## Lipid changes in MyD88-deficient mouse macrophages after 48 h of TLR2 stimulation

Bone marrow-derived macrophages from MyD88-knockout C57BL/6J mice were treated for 48 h with a TLR2 ligand or left untreated and profiled by shotgun lipidomics. TLR2 signals exclusively through the adaptor MyD88, so cells lacking it are expected to respond poorly to this stimulus.

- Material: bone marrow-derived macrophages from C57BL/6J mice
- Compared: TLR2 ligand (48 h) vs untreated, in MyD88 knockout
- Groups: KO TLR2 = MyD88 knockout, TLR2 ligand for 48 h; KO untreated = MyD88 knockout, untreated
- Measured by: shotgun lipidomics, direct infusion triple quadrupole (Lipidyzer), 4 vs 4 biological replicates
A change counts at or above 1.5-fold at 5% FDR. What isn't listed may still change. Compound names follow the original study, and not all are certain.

Of 547 compounds tested, 1 was higher and none lower in “KO TLR2” than in “KO untreated”.

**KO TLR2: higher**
- DG 16:1_18:1 [1.5x]

Almost no lipid shifts, with a single diacylglycerol rising modestly, consistent with TLR2 signalling requiring MyD88. The triacylglycerol accumulation seen when wild-type macrophages receive the same ligand does not occur here.